Title: tktl2.L (MGC69114 protein) in Xenopus laevis

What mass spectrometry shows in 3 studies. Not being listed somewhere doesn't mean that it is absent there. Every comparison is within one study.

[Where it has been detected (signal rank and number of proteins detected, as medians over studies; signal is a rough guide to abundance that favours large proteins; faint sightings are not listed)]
* animal cap blastomeres; rank 72 of 740 (1 study)
* D11 blastomere; rank 60 of 430 (1 study)

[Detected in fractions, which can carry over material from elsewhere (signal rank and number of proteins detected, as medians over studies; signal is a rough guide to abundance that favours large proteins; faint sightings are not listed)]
* D11 blastomere, aspirated subcellular portion; rank 41 of 1200 (1 study)
* egg extract, sucrose gradient fraction; rank 140 of 2000 (1 study)